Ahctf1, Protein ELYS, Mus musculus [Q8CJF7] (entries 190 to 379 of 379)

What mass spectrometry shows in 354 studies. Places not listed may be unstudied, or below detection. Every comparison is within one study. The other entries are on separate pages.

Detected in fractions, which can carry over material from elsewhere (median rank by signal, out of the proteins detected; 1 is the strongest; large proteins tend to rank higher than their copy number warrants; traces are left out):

- embryonic stem cells, mitotic chromosomes [rank 210 of 3100 (1 study)]
- early differentiated embryonic stem cells, chromatin [rank 240 of 4200 (1 study)]
- pluripotent stem cells, chromatin [rank 310 of 5600 (1 study)]
- epiblast stem cells, chromatin [rank 270 of 4000 (1 study)]
- liver, pericentric heterochromatin [rank 250 of 2100 (1 study)]
- embryonic stem cells, acid-extracted histones [rank 190 of 1200 (1 study)]
- brain, pericentric heterochromatin [rank 320 of 2800 (1 study)]
- embryonic stem cells, nuclear extract [rank 350 of 3200 (2 studies, 260 to 440)]
- stem cells, chromatin [rank 780 of 4600 (1 study)]
- T-cell blasts, exosomes [rank 650 of 3100 (1 study)]
- liver, nucleus [rank 630 of 2800 (1 study)]
- embryonic stem cells, nucleus [rank 800 of 4200 (3 studies, 160 to 930)]
- C2C12 cells, nucleus [rank 1000 of 5800 (1 study)]
- pancreas, soluble fraction [rank 860 of 4000 (1 study)]
- mesothelial cells, membranes [rank 1100 of 6000 (1 study)]
- T-cell blasts, T-cell immunological synaptosomes [rank 980 of 3300 (1 study)]
- small intestinal epithelial cells, membranes [rank 1500 of 6400 (1 study)]
- bone marrow, membranes [rank 2400 of 8500 (1 study)]

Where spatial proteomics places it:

- nucleus, including nuclear pore complex [cortical neurons]
- nuclear pore complex/nuclear [primary neurons]
- nucleus [liver]
- nuclear chromatin [E14TG2a cells]
- chromatin [E14TG2a cells]

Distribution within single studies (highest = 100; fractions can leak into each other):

- glomerular endothelial cells 100, mesangial cells 65, podocytes 46
- blastocyst 100, morula 60, 8-cell embryo 58, late 1-cell embryo 58, down to late 2-cell embryo 44
- liver pericentric heterochromatin 100, brain pericentric heterochromatin 80, liver nucleus 24, brain nucleus 2
- microglia 100, BV-2 cells 38, cultured microglia 15
- cerebellum 100, hippocampus 48, cerebral cortex 32
- paw skin 100, dorsal root ganglion 46, sciatic nerve 41, dorsal spinal cord 21
- fractions of neural stem cells: nucleus 100, whole 4, cytosol 3

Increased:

- LPS + IL-4 stimulation vs naive, in primary B cells from mouse lymph nodes, activated in culture: 1.6-fold (n=3)
- activated vs naive, in primary B cells from mouse lymph nodes: 2.2-fold (n=3)
- anti-CD40 + IL-4 (40 h) vs naive, in B cells purified from lymph nodes of adult C57BL/6 mice: 1.7-fold (n=3)
- anti-IgM (40 h) vs naive, in B cells purified from lymph nodes of adult C57BL/6 mice: 1.8-fold (n=3)
- anti-IgM + anti-CD40 (40 h) vs naive, in B cells purified from lymph nodes of adult C57BL/6 mice: 1.9-fold (n=3)
- anti-IgM + anti-CD40 + IL-4 (40 h) vs naive, in B cells purified from lymph nodes of adult C57BL/6 mice: 1.9-fold (n=3)
- anti-IgM + IL-4 (40 h) vs naive, in B cells purified from lymph nodes of adult C57BL/6 mice: 1.7-fold (n=3)
- blastocyst vs full-grown oocyte, in blastocysts from C57BL/6J female x PWK/PhJ male mice, cultured in vitro from 8-cell embryos vs full-grown oocytes of C57BL/6J female mice: quantified only in Blastocyst (n=2)
- CRM12 C. rodentium-attached cells (6 dpi) vs uninfected, in EpCAM+ colonic epithelial cells sorted from distal colon of C57BL/6 mice: 1.3-fold (n=3)
- CYLD-deficient vs wild-type, day 4 of reprogramming, in mouse embryonic fibroblasts and early iPSC colonies during reprogramming with Yamanaka factors: 1.9-fold (n=3)
- LPS (24 h) vs untreated, in MARCKS knockout cells, in immortalized mouse macrophages with CRISPR MARCKS knockout: 2.8-fold (n=3)
- high-fat diet-induced obesity vs chow-fed control, in inguinal white adipose tissue of adult male C57BL/6J mice: 1.7-fold (n=5)
- wild-type Citrobacter rodentium infection vs uninfected, in intestinal epithelial cells isolated from the colon of mice: 1.4-fold (n=2)
- sepsis-associated acute kidney injury vs sepsis without kidney injury, both 24 h after LPS, in kidney of adult male C57BL/6 mice: 1.9-fold (n=6)
- postnatal day 5 vs day 2, in oocytes isolated from mouse ovaries: 7.1-fold (n=6)
- round spermatids vs late diplotene spermatocytes, in sorted male germ cells from mouse testis: 1.8-fold (n=3)
- early pachytene vs zygotene spermatocytes, in sorted male germ cells from mouse testis: 2.4-fold (n=3)

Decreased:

- Compound 27 Elovl1 inhibitor (7 days) vs vehicle, in membrane fraction of bone marrow cells from INR leukemic mice co-cultured with bone marrow endothelial cells: 2.2-fold (n=3)
- Lsd1 knockout vs wild type, in mouse CCE embryonic stem cells: 1.6-fold (n=4)
- day 4 neutrophils vs day 0 progenitors, control cells, in neutrophils differentiated from mouse Hoxb8 cells for 4 days vs mouse Hoxb8 cell-derived progenitors, before differentiation: 3.6-fold (n=3)
- differentiated enterocyte-like state (Wnt inhibition with IWP-2) vs crypt-like state (Wnt stimulation with CHIR99021), in mini-gut organoids grown from mouse Lgr5+ intestinal stem cells in Matrigel: 1.5-fold (n=3)
- ethanol vs untreated, in Bbs4 knockout cells, in mouse kidney medullary (KM) cells: quantified only in Bbs4 KO untreated (n=3)
- postnatal day 15 vs day 10, in oocytes isolated from mouse ovaries: quantified only in P10 (n=6)
- ERK inhibitor (24 h) vs DMSO, in primary myoblasts isolated from mouse gastrocnemius muscle and expanded in culture: 1.9-fold (n=3)
- zygotene vs leptotene spermatocytes, in sorted male germ cells from mouse testis: 4-fold (n=3)
- early diplotene vs late pachytene spermatocytes, in sorted male germ cells from mouse testis: 1.6-fold (n=3)

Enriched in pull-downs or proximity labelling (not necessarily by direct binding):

- EdU pulse vs DMSO control, harvested immediately, in streptavidin pull-downs of EdU-labelled DNA-bound proteins from murine polyomavirus-infected C57 mouse embryonic fibroblasts: quantified only in Pulse EdU (n=5)
- EdU pulse-chase (2 h) vs DMSO control with 2 h chase, in streptavidin pull-downs of EdU-labelled DNA-bound proteins from murine polyomavirus-infected C57 mouse embryonic fibroblasts: 21-fold (n=5)
- CBX1 reader-BASU pull-down vs nuclear BASU alone, in streptavidin pull-downs of nuclear lysates from mouse embryonic stem cells expressing BASU-tagged constructs: 2.4-fold (n=4)
- flow-sorted mitotic chromosomes vs mitotic lysate pellet, in mitotic lysate pellet of metaphase-arrested mouse E14Tg2a embryonic stem cells: 4.5-fold (n=3)
- anti-PER2 immunoprecipitation vs IgG control, wild-type extract, in immunoprecipitates from liver nuclear extracts of mice: 4.1-fold (n=2)
- BMAL1 pull-down vs IgG control, ZT7, in chromatin immunoprecipitates from formaldehyde-crosslinked lung of C57BL/6N mice: 2.5-fold (n=3)
- MCM2-TurboID pull-down vs control, in streptavidin pull-downs of biotinylated proteins from S-phase synchronized mouse NIH3T3 cells: quantified only in MCM2 (n=2)
- POLE3-TurboID pull-down vs control, in streptavidin pull-downs of biotinylated proteins from S-phase synchronized mouse NIH3T3 cells: quantified only in POLE3 (n=2)
- POLE4-TurboID pull-down vs control, in streptavidin pull-downs of biotinylated proteins from S-phase synchronized mouse NIH3T3 cells: quantified only in POLE4 (n=2)
- EED pull-down from wild-type vs Eed knockout cells, in anti-EED pull-downs from mouse trophoblast stem cells: 2.7-fold (n=3)
- KLF5 antibody pull-down vs IgG control, in anti-KLF5 and control IgG immunoprecipitations from mouse trophoblast stem cells: 110-fold (n=3)

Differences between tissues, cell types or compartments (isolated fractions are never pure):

- pericentric heterochromatin vs whole nuclei, brain, in Mus musculus brain: 21-fold higher (n=3)
- brain capillary fraction vs whole brain lysate, in Mus musculus: 3.3-fold higher (n=4)
- isolated brain endothelial cells vs full brain tissue, in Mus musculus: 2.9-fold higher (n=4)
- liver vs brain, in Mus musculus: 1.4-fold higher (n=2)
- liver vs brain, in Mus musculus: 1.5-fold higher (n=2)
- lung vs liver, ZT7, in Mus musculus nuclear extract: 3.6-fold lower (n=3)
- mesangial cells vs endothelial cells, in Mus musculus: 1.5-fold lower (n=5)
- nucleus vs whole cell input, in mouse neural stem cells: 21-fold higher (n=4)
- nucleus vs cytosol, in mouse neural stem cells: 35-fold higher (n=4)
- podocytes vs endothelial cells, in Mus musculus: 2.1-fold lower (n=5)
- exosomes vs parental cell lysate, in Mus musculus T-cell blasts: 5.8-fold higher (n=3)
- TIS vs parental cell lysate, in Mus musculus T-cell blasts: 4.5-fold higher (n=3)
- CD8+ vs CD4+ T-cell blast lysate, in Mus musculus T-cell blasts: 1.8-fold lower (n=3)
- tendon vs central muscle, in soleus muscle of mice, dissected into parts: 4.1-fold higher (n=4)
- tendon vs muscle-tendon junction, in soleus muscle of mice, dissected into parts: 5.5-fold higher (n=4)

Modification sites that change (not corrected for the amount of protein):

- S1080 phosphorylation (Q8CJF7): chronic insulin vs untreated, both insulin-stimulated, in mouse 3T3-L1 adipocytes differentiated in culture: 1.6-fold lower (n=4)
- S1087 phosphorylation (Q8CJF7): MEK inhibitor vs DMSO, in mouse Ba/F3 pro-B cells expressing JAK2 V617F: quantified only in DMSO (n=4)
- S1092 phosphorylation (Q8CJF7): insulin (100 nM, 10 min) vs no insulin, in control cells, in mouse 3T3-L1 adipocytes differentiated in culture: 2.5-fold higher (n=6)
- S1092 phosphorylation (Q8CJF7): insulin (100 nM, 10 min) vs no insulin, in dexamethasone-treated cells, in mouse 3T3-L1 adipocytes differentiated in culture: 2.7-fold higher (n=4)
- S1092 phosphorylation (Q8CJF7): insulin (100 nM, 10 min) vs no insulin, in MPQ-treated cells, in mouse 3T3-L1 adipocytes differentiated in culture: 2.4-fold higher (n=4)
- S1092 phosphorylation (Q8CJF7): chronic insulin vs untreated, both insulin-stimulated, in mouse 3T3-L1 adipocytes differentiated in culture: 5.6-fold lower (n=4); this study has 2 more such comparisons
- S1138 phosphorylation (Q8CJF7): JAK2 V617F vs wild-type JAK2, both untreated, in mouse Ba/F3 pro-B cells expressing JAK2: 1.9-fold higher (n=4)
- S1214 phosphorylation (Q8CJF7): ruxolitinib and EPO vs EPO alone, wild-type JAK2, in mouse Ba/F3 pro-B cells expressing JAK2: 1.9-fold lower (n=4)
- S1214 phosphorylation (Q8CJF7): 4OHT induction of cRAF-ErT2 (2 h) vs non-induced, both with DMSO, in Erk1-knockout, Erk2-null mouse embryonic stem cells expressing analogue-sensitive Erk2 Q103A and inducible cRAF-ErT2: 2.5-fold higher (n=3)
- S1214 phosphorylation (Q8CJF7): 1-NM-PP1 vs DMSO pretreatment, both with 4OHT induction, in Erk1-knockout, Erk2-null mouse embryonic stem cells expressing analogue-sensitive Erk2 Q103A and inducible cRAF-ErT2: 1.8-fold lower (n=3)
- S1214 phosphorylation (UID80517): 1 Gy X-rays vs unirradiated, 5 min after irradiation, in mouse IB10 embryonic stem cells: 1.5-fold lower (n=6)
- S1218 phosphorylation (Q8CJF7): insulin (100 nM, 10 min) vs no insulin, in dexamethasone-treated cells, in mouse 3T3-L1 adipocytes differentiated in culture: 2.1-fold higher (n=4)
- S1218 phosphorylation (Q8CJF7): chronic insulin vs untreated, both insulin-stimulated, in mouse 3T3-L1 adipocytes differentiated in culture: 2.5-fold lower (n=4)
- S1218 phosphorylation (Q8CJF7): ruxolitinib and EPO vs EPO alone, wild-type JAK2, in mouse Ba/F3 pro-B cells expressing JAK2: 1.7-fold lower (n=4)
- S1218 phosphorylation (Q8CJF7): MEK inhibitor vs DMSO, in mouse Ba/F3 pro-B cells expressing JAK2 V617F: 1.7-fold higher (n=4)
- S1218 phosphorylation (Q8CJF7): HBSS starvation (1 h) vs fed DMEM, in ULK1-re-expressing cells, in ULK1/ULK2 double knockout mouse embryonic fibroblasts: 1.8-fold lower (n=5)
- S1218 phosphorylation (UID80519): 1 Gy X-rays vs unirradiated, 5 min after irradiation, in mouse IB10 embryonic stem cells: 1.5-fold lower (n=6)
- S1262 phosphorylation (Q8CJF7): human ULK1 re-expression vs vector control, both starved in HBSS, in ULK1/ULK2 double knockout mouse embryonic fibroblasts: 5.3-fold higher (n=5)
- S1305 phosphorylation (Q8CJF7): HBSS starvation (1 h) vs fed DMEM, in ULK1-re-expressing cells, in ULK1/ULK2 double knockout mouse embryonic fibroblasts: 1.8-fold higher (n=5)
- S1305 phosphorylation (Q8CJF7): human ULK1 re-expression vs vector control, both starved in HBSS, in ULK1/ULK2 double knockout mouse embryonic fibroblasts: 5.8-fold higher (n=5)
- S1381 phosphorylation (Q8CJF7): insulin (100 nM, 10 min) vs no insulin, in control cells, in mouse 3T3-L1 adipocytes differentiated in culture: 1.8-fold higher (n=6)
- S1381 phosphorylation (Q8CJF7): insulin (100 nM, 10 min) vs no insulin, in antimycin A-treated cells, in mouse 3T3-L1 adipocytes differentiated in culture: 1.7-fold higher (n=4)
- S1381 phosphorylation (Q8CJF7): chronic insulin vs untreated, both insulin-stimulated, in mouse 3T3-L1 adipocytes differentiated in culture: 2.5-fold lower (n=4)
- S1381 phosphorylation (Q8CJF7): dexamethasone vs untreated, both unstimulated, in mouse 3T3-L1 adipocytes differentiated in culture: 1.8-fold higher (n=4)
- S1381 phosphorylation (Q8CJF7): quizartinib (24 h) vs untreated, in mouse Ba/F3 cells expressing FLT3-ITD with the insertion in the juxtamembrane domain: 2.3-fold lower (n=4)
- S1381 phosphorylation (Q8CJF7): 32 °C vs 37 °C, both in 350 mOsm/l medium, in quiescent primary lung fibroblasts from mice, grown to confluence in culture: 1.7-fold lower (n=2)
- S1507 phosphorylation (Q8CJF7): insulin (100 nM, 10 min) vs no insulin, in control cells, in mouse 3T3-L1 adipocytes differentiated in culture: 1.6-fold higher (n=6)
- S1507 phosphorylation (Q8CJF7): insulin (100 nM, 10 min) vs no insulin, in dexamethasone-treated cells, in mouse 3T3-L1 adipocytes differentiated in culture: 1.6-fold higher (n=4)
- S1507 phosphorylation (Q8CJF7): chronic insulin vs untreated, both insulin-stimulated, in mouse 3T3-L1 adipocytes differentiated in culture: 3-fold lower (n=4)
- S1507 phosphorylation (Q8CJF7): 1 h of epiblast-like cell induction vs untreated, in mouse embryonic stem cells (E14TG2a) differentiated towards epiblast-like cells: 2.6-fold higher (n=4)
- S1507 phosphorylation (Q8CJF7): 4OHT induction of cRAF-ErT2 (2 h) vs non-induced, both with DMSO, in Erk1-knockout, Erk2-null mouse embryonic stem cells expressing analogue-sensitive Erk2 Q103A and inducible cRAF-ErT2: 2.2-fold higher (n=3)
- S1507 phosphorylation (Q8CJF7): 1-NM-PP1 vs DMSO pretreatment, both with 4OHT induction, in Erk1-knockout, Erk2-null mouse embryonic stem cells expressing analogue-sensitive Erk2 Q103A and inducible cRAF-ErT2: 2-fold lower (n=3)
- S1507 phosphorylation (Q8CJF7): pilocarpine-induced status epilepticus vs mock treatment, both 4 h after, diazepam given to both, in hippocampus of adult male C57BL/6N mice: 2.1-fold higher (n=4)
- S1541 phosphorylation (Q8CJF7): TNF vs untreated, both insulin-stimulated, in mouse 3T3-L1 adipocytes differentiated in culture: 2.1-fold higher (n=4)
- S1541 phosphorylation (Q8CJF7): TNF vs untreated, both unstimulated, in mouse 3T3-L1 adipocytes differentiated in culture: 1.7-fold higher (n=4)
- S1541 phosphorylation (Q8CJF7): JAK2 V617F vs wild-type JAK2, both untreated, in mouse Ba/F3 pro-B cells expressing JAK2: 2.8-fold higher (n=4)
- S1541 phosphorylation (Q8CJF7): quizartinib (24 h) vs untreated, in mouse Ba/F3 cells expressing FLT3-ITD with the insertion in the juxtamembrane domain: 2.1-fold lower (n=4)
- S1792 phosphorylation (Q8CJF7): etoposide (0.5 µM, 4 h) vs untreated, in mouse embryonic stem cells grown in SILAC medium: 2.4-fold lower (n=2)
- S1792 phosphorylation (Q8CJF7): day 3 vs day 1 after plating, wild-type Erk1, in mouse NIH3T3 cell clones stably expressing human Erk1: 4.2-fold lower (n=3)
- S1792 phosphorylation (Q8CJF7): day 3 vs day 1 after plating, Erk1 R84S, in mouse NIH3T3 cell clones stably expressing human Erk1: 2.1-fold lower (n=3)
- S1870 phosphorylation (Q8CJF7): pilocarpine-induced status epilepticus vs mock treatment, both 4 h after, diazepam given to both, in hippocampus of adult male C57BL/6N mice: 1.4-fold lower (n=4)
- S1884 phosphorylation (Q8CJF7): JAK2 V617F vs wild-type JAK2, both untreated, in mouse Ba/F3 pro-B cells expressing JAK2: quantified only in WT untreated (n=4)
- S1928 phosphorylation (Q8CJF7): insulin (100 nM, 10 min) vs no insulin, in control cells, in mouse 3T3-L1 adipocytes differentiated in culture: 4.2-fold higher (n=6)
- S1928 phosphorylation (Q8CJF7): insulin (100 nM, 10 min) vs no insulin, in dexamethasone-treated cells, in mouse 3T3-L1 adipocytes differentiated in culture: 2.2-fold higher (n=4)
- S1928 phosphorylation (Q8CJF7): insulin (100 nM, 10 min) vs no insulin, in antimycin A-treated cells, in mouse 3T3-L1 adipocytes differentiated in culture: 3.4-fold higher (n=4)
- S1928 phosphorylation (Q8CJF7): chronic insulin vs untreated, both insulin-stimulated, in mouse 3T3-L1 adipocytes differentiated in culture: 7.8-fold lower (n=4); this study has 2 more such comparisons
- S1928 phosphorylation (Q8CJF7): JAK2 V617F vs wild-type JAK2, both untreated, in mouse Ba/F3 pro-B cells expressing JAK2: 1.5-fold higher (n=4)
- S1928 phosphorylation (Q8CJF7): EPO vs untreated, wild-type JAK2, in mouse Ba/F3 pro-B cells expressing JAK2: 1.5-fold higher (n=4)
- S1928 phosphorylation (Q8CJF7): ruxolitinib and EPO vs EPO alone, wild-type JAK2, in mouse Ba/F3 pro-B cells expressing JAK2: 2.5-fold lower (n=4)
- S1928 phosphorylation (Q8CJF7): quizartinib (24 h) vs untreated, in mouse Ba/F3 cells expressing FLT3-ITD with the insertion in the tyrosine kinase domain: 2.9-fold lower (n=4)
- S1928 phosphorylation (Q8CJF7): HBSS starvation (1 h) vs fed DMEM, in ULK1-re-expressing cells, in ULK1/ULK2 double knockout mouse embryonic fibroblasts: 2.1-fold lower (n=5)
- S1928 phosphorylation (Q8CJF7): 5 min of epiblast-like cell induction vs untreated, in mouse embryonic stem cells (E14TG2a) differentiated towards epiblast-like cells: 4.1-fold higher (n=4)
- S1928 phosphorylation (Q8CJF7): 4OHT induction of cRAF-ErT2 (2 h) vs non-induced, both with DMSO, in Erk1-knockout, Erk2-null mouse embryonic stem cells expressing analogue-sensitive Erk2 Q103A and inducible cRAF-ErT2: 1.6-fold higher (n=3)
- S1928 phosphorylation (Q8CJF7): 1-NM-PP1 vs DMSO pretreatment, both with 4OHT induction, in Erk1-knockout, Erk2-null mouse embryonic stem cells expressing analogue-sensitive Erk2 Q103A and inducible cRAF-ErT2: 1.5-fold lower (n=3)
- S1928 phosphorylation (Q8CJF7): 32 °C vs 37 °C, both in 350 mOsm/l medium, in quiescent primary lung fibroblasts from mice, grown to confluence in culture: 1.6-fold lower (n=2)
- S1928 phosphorylation (Q8CJF7): BVD-523 vs no inhibitor, Erk1 R84S, day 3, in mouse NIH3T3 cell clones stably expressing human Erk1: 5.4-fold higher (n=3)
- S1930 phosphorylation (Q8CJF7): chronic insulin vs untreated, both insulin-stimulated, in mouse 3T3-L1 adipocytes differentiated in culture: 17-fold lower (n=4)
- S1930 phosphorylation (Q8CJF7): 4OHT induction of cRAF-ErT2 (2 h) vs non-induced, both with DMSO, in Erk1-knockout, Erk2-null mouse embryonic stem cells expressing analogue-sensitive Erk2 Q103A and inducible cRAF-ErT2: 1.8-fold higher (n=3)
- S1930 phosphorylation (Q8CJF7): 1-NM-PP1 vs DMSO pretreatment, both with 4OHT induction, in Erk1-knockout, Erk2-null mouse embryonic stem cells expressing analogue-sensitive Erk2 Q103A and inducible cRAF-ErT2: 1.6-fold lower (n=3)
- S1931 phosphorylation (Q8CJF7): insulin (100 nM, 10 min) vs no insulin, in control cells, in mouse 3T3-L1 adipocytes differentiated in culture: 3.4-fold higher (n=6)
- S1931 phosphorylation (Q8CJF7): insulin (100 nM, 10 min) vs no insulin, in dexamethasone-treated cells, in mouse 3T3-L1 adipocytes differentiated in culture: 2.2-fold higher (n=4)
- S1931 phosphorylation (Q8CJF7): insulin (100 nM, 10 min) vs no insulin, in antimycin A-treated cells, in mouse 3T3-L1 adipocytes differentiated in culture: 2.2-fold higher (n=4)
- S1931 phosphorylation (Q8CJF7): chronic insulin vs untreated, both insulin-stimulated, in mouse 3T3-L1 adipocytes differentiated in culture: 4.3-fold lower (n=4); this study has 2 more such comparisons
- S1931 phosphorylation (Q8CJF7): EPO vs untreated, wild-type JAK2, in mouse Ba/F3 pro-B cells expressing JAK2: 2-fold higher (n=4)
- S1931 phosphorylation (Q8CJF7): ruxolitinib and EPO vs EPO alone, wild-type JAK2, in mouse Ba/F3 pro-B cells expressing JAK2: 2.3-fold lower (n=4)
- S1931 phosphorylation (Q8CJF7): 5 min of epiblast-like cell induction vs untreated, in mouse embryonic stem cells (E14TG2a) differentiated towards epiblast-like cells: 3.5-fold higher (n=4)
- S1931 phosphorylation (Q8CJF7): 30 min of epiblast-like cell induction vs untreated, in mouse embryonic stem cells (E14TG2a) differentiated towards epiblast-like cells: 4.4-fold higher (n=4)
- S1931 phosphorylation (Q8CJF7): 1-NM-PP1 vs DMSO pretreatment, both with 4OHT induction, in Erk1-knockout, Erk2-null mouse embryonic stem cells expressing analogue-sensitive Erk2 Q103A and inducible cRAF-ErT2: 1.4-fold lower (n=3)
- S1931 phosphorylation (UID80495): 1 Gy X-rays vs unirradiated, 5 min after irradiation, in mouse IB10 embryonic stem cells: 1.6-fold higher (n=6)
- S1980 phosphorylation (Q8CJF7): EPO vs untreated, wild-type JAK2, in mouse Ba/F3 pro-B cells expressing JAK2: 1.5-fold higher (n=4)
- S1980 phosphorylation (Q8CJF7): ruxolitinib and EPO vs EPO alone, wild-type JAK2, in mouse Ba/F3 pro-B cells expressing JAK2: 1.9-fold lower (n=4)
- S1980 phosphorylation (Q8CJF7): pilocarpine-induced status epilepticus vs mock treatment, both 4 h after, diazepam given to both, in hippocampus of adult male C57BL/6N mice: 1.7-fold higher (n=4)
- S2188 phosphorylation (Q8CJF7): etoposide (0.5 µM, 4 h) vs untreated, in mouse embryonic stem cells grown in SILAC medium: 1.9-fold lower (n=2)
- S2188 phosphorylation (Q8CJF7): day 3 vs day 1 after plating, wild-type Erk1, in mouse NIH3T3 cell clones stably expressing human Erk1: 2-fold lower (n=3)
- S2198 phosphorylation (Q8CJF7): HBSS starvation (1 h) vs fed DMEM, in ULK1-re-expressing cells, in ULK1/ULK2 double knockout mouse embryonic fibroblasts: 1.5-fold lower (n=5)
- S2198 phosphorylation (Q8CJF7): etoposide (0.5 µM, 4 h) vs untreated, in mouse embryonic stem cells grown in SILAC medium: 2.4-fold lower (n=2)
- S2198 and/or S2202 phosphorylation (Q8CJF7): MEK inhibitor vs DMSO, in mouse Ba/F3 pro-B cells expressing JAK2 V617F: quantified only in DMSO (n=4)
- S2198 and/or S2202 phosphorylation (Q8CJF7): Ybx1 shRNA knockdown vs non-targeting shRNA, in mouse Ba/F3 pro-B cells expressing JAK2 V617F: 1.7-fold higher (n=4)
- S2202 phosphorylation (Q8CJF7): HBSS starvation (1 h) vs fed DMEM, in ULK1-re-expressing cells, in ULK1/ULK2 double knockout mouse embryonic fibroblasts: 8.5-fold lower (n=5)
- S2202 phosphorylation (Q8CJF7): etoposide (0.5 µM, 4 h) vs untreated, in mouse embryonic stem cells grown in SILAC medium: 9.4-fold lower (n=2)
- S528 phosphorylation (Q8CJF7): insulin (100 nM, 10 min) vs no insulin, in control cells, in mouse 3T3-L1 adipocytes differentiated in culture: 2-fold higher (n=6)
- S528 phosphorylation (Q8CJF7): chronic insulin vs untreated, both insulin-stimulated, in mouse 3T3-L1 adipocytes differentiated in culture: 2.7-fold lower (n=4)
- S528 phosphorylation (Q8CJF7): 4OHT induction of cRAF-ErT2 (2 h) vs non-induced, both with DMSO, in Erk1-knockout, Erk2-null mouse embryonic stem cells expressing analogue-sensitive Erk2 Q103A and inducible cRAF-ErT2: 2.6-fold higher (n=3)
- S528 phosphorylation (Q8CJF7): 1-NM-PP1 vs DMSO pretreatment, both with 4OHT induction, in Erk1-knockout, Erk2-null mouse embryonic stem cells expressing analogue-sensitive Erk2 Q103A and inducible cRAF-ErT2: 2.6-fold lower (n=3)
- T1105 phosphorylation (Q8CJF7): MEK inhibitor vs DMSO, in mouse Ba/F3 pro-B cells expressing JAK2 V617F: quantified only in DMSO (n=4)
- T1105 phosphorylation (Q8CJF7): Ybx1 shRNA knockdown vs non-targeting shRNA, in mouse Ba/F3 pro-B cells expressing JAK2 V617F: 1.9-fold higher (n=4)
- T1209 phosphorylation (Q8CJF7): 1-NM-PP1 vs DMSO pretreatment, both with 4OHT induction, in Erk1-knockout, Erk2-null mouse embryonic stem cells expressing analogue-sensitive Erk2 Q103A and inducible cRAF-ErT2: 1.5-fold lower (n=3)
- T1210 phosphorylation (Q8CJF7): 30 min of epiblast-like cell induction vs untreated, in mouse embryonic stem cells (E14TG2a) differentiated towards epiblast-like cells: 2.9-fold higher (n=4)
- T1210 phosphorylation (Q8CJF7): 1 h of epiblast-like cell induction vs untreated, in mouse embryonic stem cells (E14TG2a) differentiated towards epiblast-like cells: 2.7-fold higher (n=4)
- T1210 phosphorylation (Q8CJF7): 72 h of epiblast-like cell induction vs untreated, in mouse embryonic stem cells (E14TG2a) differentiated towards epiblast-like cells: 2.8-fold higher (n=4)
- T1210 phosphorylation (UID200418): 1 Gy X-rays vs unirradiated, 5 min after irradiation, in mouse IB10 embryonic stem cells: 1.5-fold lower (n=6)
- T1224 phosphorylation (Q8CJF7): EPO vs untreated, wild-type JAK2, in mouse Ba/F3 pro-B cells expressing JAK2: 2.7-fold lower (n=4)
- T1224 phosphorylation (Q8CJF7): ruxolitinib and EPO vs EPO alone, wild-type JAK2, in mouse Ba/F3 pro-B cells expressing JAK2: 3.3-fold higher (n=4)
- T1224 phosphorylation (Q8CJF7): Ybx1 shRNA knockdown vs non-targeting shRNA, in mouse Ba/F3 pro-B cells expressing JAK2 V617F: 1.9-fold higher (n=4)
- T1824 phosphorylation (Q8CJF7): HBSS starvation (1 h) vs fed DMEM, in ULK1-re-expressing cells, in ULK1/ULK2 double knockout mouse embryonic fibroblasts: 1.9-fold lower (n=5)
- T1824 phosphorylation (Q8CJF7): cisplatin (5 µM, 4 h) vs untreated, in mouse embryonic stem cells grown in SILAC medium: 1.6-fold lower (n=6)
- T1933 phosphorylation (Q8CJF7): 4OHT induction of cRAF-ErT2 (2 h) vs non-induced, both with DMSO, in Erk1-knockout, Erk2-null mouse embryonic stem cells expressing analogue-sensitive Erk2 Q103A and inducible cRAF-ErT2: 1.8-fold higher (n=3)
- T1933 phosphorylation (Q8CJF7): 1-NM-PP1 vs DMSO pretreatment, both with 4OHT induction, in Erk1-knockout, Erk2-null mouse embryonic stem cells expressing analogue-sensitive Erk2 Q103A and inducible cRAF-ErT2: 1.5-fold lower (n=3)
- T1933 phosphorylation (UID129695): 1 Gy X-rays vs unirradiated, 5 min after irradiation, in mouse IB10 embryonic stem cells: 2.3-fold higher (n=6)
- T1933 phosphorylation (Q8CJF7): pilocarpine-induced status epilepticus vs mock treatment, both 4 h after, diazepam given to both, in hippocampus of adult male C57BL/6N mice: 1.3-fold higher (n=4)
- T1933 phosphorylation (Q8CJF7): 32 °C vs 37 °C, both in 350 mOsm/l medium, in quiescent primary lung fibroblasts from mice, grown to confluence in culture: 1.5-fold lower (n=2)
- T1954 phosphorylation (Q8CJF7): 72 h of epiblast-like cell induction vs untreated, in mouse embryonic stem cells (E14TG2a) differentiated towards epiblast-like cells: 2.3-fold higher (n=4)
- T1954 phosphorylation (Q8CJF7): 4OHT induction of cRAF-ErT2 (2 h) vs non-induced, both with DMSO, in Erk1-knockout, Erk2-null mouse embryonic stem cells expressing analogue-sensitive Erk2 Q103A and inducible cRAF-ErT2: 2.2-fold higher (n=3)
- T1954 phosphorylation (Q8CJF7): 1-NM-PP1 vs DMSO pretreatment, both with 4OHT induction, in Erk1-knockout, Erk2-null mouse embryonic stem cells expressing analogue-sensitive Erk2 Q103A and inducible cRAF-ErT2: 1.7-fold lower (n=3)
- T1954 phosphorylation (Q8CJF7): day 3 vs day 1 after plating, Erk1 R84H, in mouse NIH3T3 cell clones stably expressing human Erk1: 4.3-fold lower (n=3)
- T1954 phosphorylation (Q8CJF7): BVD-523 vs no inhibitor, Erk1 R84S, day 3, in mouse NIH3T3 cell clones stably expressing human Erk1: 3.8-fold lower (n=3)
- T1979 phosphorylation (Q8CJF7): pilocarpine-induced status epilepticus vs mock treatment, both 4 h after, diazepam given to both, in hippocampus of adult male C57BL/6N mice: 1.7-fold higher (n=4)
- T2067 phosphorylation (Q8CJF7): etoposide (0.5 µM, 4 h) vs untreated, in mouse embryonic stem cells grown in SILAC medium: 1.7-fold lower (n=2)